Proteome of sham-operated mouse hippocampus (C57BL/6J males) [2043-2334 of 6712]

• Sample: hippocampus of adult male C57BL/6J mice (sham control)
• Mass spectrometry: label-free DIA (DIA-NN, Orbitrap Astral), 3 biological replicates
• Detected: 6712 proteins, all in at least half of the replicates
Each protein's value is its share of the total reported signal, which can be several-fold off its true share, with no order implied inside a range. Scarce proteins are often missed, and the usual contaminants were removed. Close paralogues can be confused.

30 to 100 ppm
• Abhd11 (sn-1-specific diacylglycerol lipase ABHD11)
• Abhd14b (Putative protein-lysine deacylase ABHD14B)
• Abhd6 (Monoacylglycerol lipase ABHD6)
• Acadsb (Short/branched chain specific acyl-CoA dehydrogenase, mitochondrial)
• Acbd6 (Acyl-CoA-binding domain-containing protein 6)
• Ace (Angiotensin-converting enzyme)
• Actr10 (Actin-related protein 10)
• Adam10 (Disintegrin and metalloproteinase domain-containing protein 10)
• Adprh (ADP-ribosylhydrolase ARH1)
• Agfg2 (Arf-GAP domain and FG repeat-containing protein 2)
• Agpat3 (1-acyl-sn-glycerol-3-phosphate acyltransferase gamma)
• Ahnak (AHNAK nucleoprotein)
• Aida (Axin interactor, dorsalization-associated protein)
• Aimp1 (Aminoacyl tRNA synthase complex-interacting multifunctional protein 1)
• Akap12 (A-kinase anchor protein 12)
• Aldh3a2 (Aldehyde dehydrogenase family 3 member A2)
• Anapc4 (Anaphase-promoting complex subunit 4)
• Anp32e (Acidic leucine-rich nuclear phosphoprotein 32 family member E)
• Ap3s1 (AP-3 complex subunit sigma-1)
• Aplp2 (Amyloid beta precursor like protein 2)
• Apod (Apolipoprotein D)
• Arf3/Arf1 (ADP-ribosylation factor 3)
• Arhgap35 (Rho GTPase-activating protein 35)
• Arhgap39 (Rho GTPase-activating protein 39)
• Arhgap44 (Rho GTPase-activating protein 44)
• Arl2 (ADP-ribosylation factor-like protein 2)
• Asah1 (Acid ceramidase)
• Ascc1 (Activating signal cointegrator 1 complex subunit 1)
• Atg3 (Ubiquitin-like-conjugating enzyme ATG3)
• Atg9a (Autophagy-related protein 9A)
• Atp1a4 (Sodium/potassium-transporting ATPase subunit alpha-4)
• Aurkc (Aurora kinase C)
• Bckdha (2-oxoisovalerate dehydrogenase subunit alpha, mitochondrial)
• Brox (BRO1 domain-containing protein BROX)
• Brsk2 (Serine/threonine-protein kinase BRSK2)
• Ca14 (Carbonic anhydrase 14)
• Cacna1e (Voltage-dependent R-type calcium channel subunit alpha-1E)
• Cacnb3 (Voltage-dependent L-type calcium channel subunit beta-3)
• Cad (Multifunctional protein CAD)
• Camkk1 (Calcium/calmodulin-dependent protein kinase kinase 1)
• Cbs (Cystathionine beta-synthase)
• Cdh11 (Cadherin-11)
• Cfap36 (Cilia- and flagella-associated protein 36)
• Chmp2b (Charged multivesicular body protein 2b)
• Clasp1 (CLIP-associating protein 1)
• Clic4 (Chloride intracellular channel protein 4)
• Cnr1 (Cannabinoid receptor 1)
• Cntn2 (Contactin-2)
• Copz1 (Coatomer subunit zeta-1)
• Coq3 (Ubiquinone biosynthesis O-methyltransferase, mitochondrial)
• Cplx2 (Complexin-2)
• Cpm (Carboxypeptidase M)
• Cpne7 (Copine-7)
• Cpsf6 (Cleavage and polyadenylation specificity factor subunit 6)
• Csnk1a1 (Casein kinase I isoform alpha)
• Ctnnd1 (Catenin delta-1)
• Cul1 (Cullin-1)
• Cygb (Cytoglobin)
• Cyld (Ubiquitin carboxyl-terminal hydrolase CYLD)
• Dad1 (Dolichyl-diphosphooligosaccharide--protein glycosyltransferase subunit DAD1)
• Dbt (Lipoamide acyltransferase component of branched-chain alpha-keto acid dehydrogenase complex, mitochondrial)
• Dcakd (Dephospho-CoA kinase domain-containing protein)
• Dctn6 (Dynactin subunit 6)
• Dgkz (Diacylglycerol kinase zeta)
• Dhdh (Trans-1,2-dihydrobenzene-1,2-diol dehydrogenase)
• Dnajb11 (DnaJ homolog subfamily B member 11)
• Dnajb6 (DnaJ homolog subfamily B member 6)
• Dnajc7 (DnaJ homolog subfamily C member 7)
• Dnm2 (Dynamin-2)
• Dr1 (Protein Dr1)
• Dst (Dystonin)
• Dtna (Dystrobrevin alpha)
• Dyrk1a (Dual specificity tyrosine-phosphorylation-regulated kinase 1A)
• Echdc1 (Ethylmalonyl-CoA decarboxylase)
• Efr3b (Protein EFR3 homolog B)
• Eif2b5 (Translation initiation factor eIF2B subunit epsilon)
• Eif3g (Eukaryotic translation initiation factor 3 subunit G)
• Eif3m (Eukaryotic translation initiation factor 3 subunit M)
• Eif4g3 (Eukaryotic translation initiation factor 4 gamma 3)
• Emc7 (Endoplasmic reticulum membrane protein complex subunit 7)
• Emd (Emerin)
• Enoph1 (Enolase-phosphatase E1)
• Ensa (Alpha-endosulfine)
• Ephb6 (Ephrin type-B receptor 6)
• Ethe1 (Persulfide dioxygenase ETHE1, mitochondrial)
• Exoc2 (Exocyst complex component 2)
• Exog (Nuclease EXOG, mitochondrial)
• Exosc10 (Exosome complex component 10)
• Faf2 (FAS-associated factor 2)
• Fahd1 (Oxaloacetate tautomerase FAHD1, mitochondrial)
• FAM120A (Constitutive coactivator of PPAR-gamma-like protein 1)
• Fam210a (Protein FAM210A)
• Fbxo41 (F-box only protein 41)
• Fbxo6 (F-box only protein 6)
• Fdps (Farnesyl pyrophosphate synthase)
• Fmnl1 (Formin-like protein 1)
• Fnbp1 (Formin-binding protein 1)
• G3bp1 (Ras GTPase-activating protein-binding protein 1)
• Gaa (Lysosomal alpha-glucosidase)
• Gabbr1 (Gamma-aminobutyric acid type B receptor subunit 1)
• Gabrg2 (Gamma-aminobutyric acid receptor subunit gamma-2)
• Gak (Cyclin-G-associated kinase)
• Galk1 (Galactokinase)
• Gart (Trifunctional purine biosynthetic protein adenosine-3)
• Ghitm (Growth hormone-inducible transmembrane protein)
• Gnpda2 (Glucosamine-6-phosphate deaminase 2)
• Gpc4 (Glypican-4)
• Gripap1 (GRIP1-associated protein 1)
• Grpel1 (GrpE protein homolog 1, mitochondrial)
• Gss (Glutathione synthetase)
• Gtf2i (General transcription factor II-I)
• Gucy1a2 (guanylate cyclase)
• Gyg1 (Glycogenin-1)
• Hapln4 (Hyaluronan and proteoglycan link protein 4)
• Hcfc1 (Host cell factor 1)
• Hcn2 (Potassium/sodium hyperpolarization-activated cyclic nucleotide-gated channel 2)
• Hexa (Beta-hexosaminidase subunit alpha)
• Hnmt (Histamine N-methyltransferase)
• Hnrnph3 (Heterogeneous nuclear ribonucleoprotein H3)
• Idi1 (Isopentenyl-diphosphate Delta-isomerase 1)
• Inf2 (Inverted formin-2)
• Ipo4 (Importin-4)
• Isca2 (Iron-sulfur cluster assembly 2 homolog, mitochondrial)
• Itgav (Integrin alpha-V)
• Itpr1 (Inositol 1,4,5-trisphosphate-gated calcium channel ITPR1)
• Kcnd2 (A-type voltage-gated potassium channel KCND2)
• Kcnq2 (Potassium voltage-gated channel subfamily KQT member 2)
• Kif1a (Kinesin-like protein KIF1A)
• Kif3b (Kinesin-like protein KIF3B)
• Krit1 (Krev interaction trapped protein 1)
• Ktn1 (Kinectin)
• L2hgdh (L-2-hydroxyglutarate dehydrogenase, mitochondrial)
• Lactb (Serine beta-lactamase-like protein LACTB, mitochondrial)
• Lamb2 (Laminin subunit beta-2)
• Lamtor2 (Ragulator complex protein LAMTOR2)
• Lcp1 (Plastin-2)
• Lnpep (Leucyl-cystinyl aminopeptidase)
• Lrrtm1 (Leucine-rich repeat transmembrane neuronal protein 1)
• Lsm6 (U6 snRNA-associated Sm-like protein LSm6)
• Luzp1 (Leucine zipper protein 1)
• Magoh/Magohb (Protein mago nashi homolog)
• Map2k6 (Dual specificity mitogen-activated protein kinase kinase 6)
• Map7 (Ensconsin)
• Mark1 (Serine/threonine-protein kinase MARK1)
• Mcts1 (Malignant T-cell-amplified sequence 1)
• Mesd (LRP chaperone MESD)
• Micu1 (Calcium uptake protein 1, mitochondrial)
• Micu3 (Calcium uptake protein 3, mitochondrial)
• Mien1 (Migration and invasion enhancer 1)
• Mmab (Corrinoid adenosyltransferase MMAB)
• Mrpl24 (Large ribosomal subunit protein uL24m)
• Mrtfb (Myocardin-related transcription factor B)
• Msra (Mitochondrial peptide methionine sulfoxide reductase)
• Mtap (S-methyl-5'-thioadenosine phosphorylase)
• Mtdh (Protein LYRIC)
• Mtmr2 (Phosphatidylinositol-3,5-bisphosphate 3-phosphatase MTMR2)
• Myadm (Myeloid-associated differentiation marker)
• Myo6 (Unconventional myosin-VI)
• Naa25 (N-alpha-acetyltransferase 25, NatB auxiliary subunit)
• Nceh1 (Neutral cholesterol ester hydrolase 1)
• Ncln (BOS complex subunit NCLN)
• Ngef (Ephexin-1)
• Nherf2 (Na(+)/H(+) exchange regulatory cofactor NHE-RF2)
• Niban1 (Protein Niban 1)
• Nit2 (Omega-amidase NIT2)
• Nlgn1 (Neuroligin-1)
• Nln (Neurolysin, mitochondrial)
• Nol3 (Nucleolar protein 3)
• Nomo1 (BOS complex subunit NOMO1)
• Nudcd3 (NudC domain-containing protein 3)
• Nudt10/Nudt11 (Diphosphoinositol polyphosphate phosphohydrolase 3-alpha)
• Opa3 (Optic atrophy 3 protein homolog)
• Osbpl2 (Oxysterol-binding protein-related protein 2)
• Oxsr1 (Serine/threonine-protein kinase OSR1)
• Pafah1b3 (Platelet-activating factor acetylhydrolase IB subunit alpha1)
• Pde6d (Retinal rod rhodopsin-sensitive cGMP 3',5'-cyclic phosphodiesterase subunit delta)
• Pdp1 ([Pyruvate dehydrogenase [acetyl-transferring]]-phosphatase 1, mitochondrial)
• Pex5l (PEX5-related protein)
• Pfdn1 (Prefoldin subunit 1)
• Phospho1 (Phosphoethanolamine/phosphocholine phosphatase)
• Pitpnc1 (Cytoplasmic phosphatidylinositol transfer protein 1)
• Pitpnm2 (Membrane-associated phosphatidylinositol transfer protein 2)
• Plcl2 (Inactive phospholipase C-like protein 2)
• Pmm2 (Phosphomannomutase 2)
• Pmpcb (Mitochondrial-processing peptidase subunit beta)
• Ppm1b (Protein phosphatase 1B)
• Ppm1e (Protein phosphatase 1E)
• Ppm1f (Protein phosphatase 1F)
• Pqbp1 (Polyglutamine-binding protein 1)
• Prickle2 (Prickle-like protein 2)
• Prkar1b (cAMP-dependent protein kinase type I-beta regulatory subunit)
• Prune2 (Protein prune homolog 2)
• Psme2 (Proteasome activator complex subunit 2)
• Psmf1 (Proteasome inhibitor PI31 subunit)
• Ptges3 (Prostaglandin E synthase 3)
• Ptk2 (Focal adhesion kinase 1)
• Ptp4a1 (Protein tyrosine phosphatase type IVA 1)
• Ptpra (Receptor-type tyrosine-protein phosphatase alpha)
• Pycr2 (Pyrroline-5-carboxylate reductase 2)
• Rab12 (Ras-related protein Rab-12)
• Rab22a (Ras-related protein Rab-22A)
• Rab8a (Ras-related protein Rab-8A)
• Rab9a (Ras-related protein Rab-9A)
• Ranbp2 (E3 SUMO-protein ligase RanBP2)
• Rangap1 (Ran GTPase-activating protein 1)
• Rapgef4 (Rap guanine nucleotide exchange factor 4)
• Rbfox1 (RNA binding protein fox-1 homolog 1)
• Rcn2 (Reticulocalbin-2)
• Rer1 (Protein RER1)
• Rftn2 (Raftlin-2)
• Romo1 (Reactive oxygen species modulator 1)
• Rpl21 (Large ribosomal subunit protein eL21)
• Rpl29 (Large ribosomal subunit protein eL29)
• Rpn2 (Dolichyl-diphosphooligosaccharide--protein glycosyltransferase subunit 2)
• Rps27 (Small ribosomal subunit protein eS27)
• Rragb (Ras-related GTP-binding protein B)
• Rragc (Ras-related GTP-binding protein C)
• Rsu1 (Ras suppressor protein 1)
• Scamp3 (Secretory carrier-associated membrane protein 3)
• Scrn3 (Secernin-3)
• Sec23a (Protein transport protein Sec23A)
• Sec24b (SEC24 homolog B, COPII coat complex component)
• Sf1 (Splicing factor 1)
• Sf3b3 (Splicing factor 3B subunit 3)
• Sh3bgrl (Adapter Sh3bgrl)
• Sh3glb1 (Endophilin-B1)
• Sh3kbp1 (SH3 domain-containing kinase-binding protein 1)
• Shisa6 (Protein shisa-6)
• Shoc2 (Leucine-rich repeat protein SHOC-2)
• Sipa1l1 (Signal-induced proliferation-associated 1-like protein 1)
• Skt (Sickle tail protein)
• Slc14a1 (Urea transporter 1)
• Slc24a4 (Sodium/potassium/calcium exchanger 4)
• Slc25a20 (Mitochondrial carnitine/acylcarnitine carrier protein)
• Slc25a27 (Mitochondrial uncoupling protein 4)
• Slc25a46 (Mitochondrial outer membrane protein SLC25A46)
• Slc4a1 (Band 3 anion transport protein)
• Slirp (SRA stem-loop-interacting RNA-binding protein, mitochondrial)
• Snap29 (Synaptosomal-associated protein 29)
• Snrpa1 (U2 small nuclear ribonucleoprotein A')
• Snrpe (Small nuclear ribonucleoprotein E)
• Sntb1 (Beta-1-syntrophin)
• Snw1 (SNW domain-containing protein 1)
• Srgap2 (SLIT-ROBO Rho GTPase-activating protein 2)
• Srrt (Serrate RNA effector molecule homolog)
• Srsf10 (Serine/arginine-rich splicing factor 10)
• Ssbp1 (Single-stranded DNA-binding protein, mitochondrial)
• Ssr4 (Translocon-associated protein subunit delta)
• Stk32c (Serine/threonine-protein kinase 32C)
• Stub1 (E3 ubiquitin-protein ligase CHIP)
• Suclg2 (Succinate--CoA ligase [GDP-forming] subunit beta, mitochondrial)
• Sult4a1 (Sulfotransferase 4A1)
• Suox (Sulfite oxidase, mitochondrial)
• Surf1 (Surfeit locus protein 1)
• Tagln (Transgelin)
• Tanc2 (Protein TANC2)
• Tbc1d10a (TBC1 domain family member 10A)
• Tbcc (Tubulin-specific chaperone C)
• Tcerg1 (Transcription elongation regulator 1)
• Tecr (Very-long-chain enoyl-CoA reductase)
• Tenm2 (Teneurin-2)
• Tfam (Transcription factor A, mitochondrial)
• Tial1 (Nucleolysin TIAR)
• Tiprl (TIP41-like protein)
• Tmem14c (Transmembrane protein 14C)
• Tnik (Traf2 and NCK-interacting protein kinase)
• Tnks1bp1 (182 kDa tankyrase-1-binding protein)
• Tom1 (Target of Myb1 membrane trafficking protein)
• Tomm22 (Mitochondrial import receptor subunit TOM22 homolog)
• Top1 (DNA topoisomerase 1)
• Tra2a (Transformer-2 protein homolog alpha)
• Trappc4 (Trafficking protein particle complex subunit 4)
• Trappc5 (Trafficking protein particle complex subunit 5)
• Trappc8 (Trafficking protein particle complex 8)
• Trnt1 (CCA tRNA nucleotidyltransferase 1, mitochondrial)
• Tsg101 (Tumor susceptibility gene 101 protein)
• Tsnax (Translin-associated protein X)
• Ttc1 (Tetratricopeptide repeat protein 1)
• Tubg1 (Tubulin gamma-1 chain)
• U2af1 (Splicing factor U2AF 35 kDa subunit)
• Ube2z (Ubiquitin-conjugating enzyme E2 Z)
• Ube3a (Ubiquitin-protein ligase E3A)
• Uggt1 (UDP-glucose:glycoprotein glucosyltransferase 1)
• Upf1 (Regulator of nonsense transcripts 1)
• Vcpip1 (Deubiquitinating protein VCPIP1)
• Vgf (Neurosecretory protein VGF)
• Vps33a (Vacuolar protein sorting-associated protein 33A)
• Vps51 (Vacuolar protein sorting-associated protein 51 homolog)
• Vti1b (Vesicle transport through interaction with t-SNAREs homolog 1B)
• Wdr5 (WD repeat-containing protein 5)
• Wnk1 (Serine/threonine-protein kinase WNK1)
• Zyg11b (Protein zyg-11 homolog B)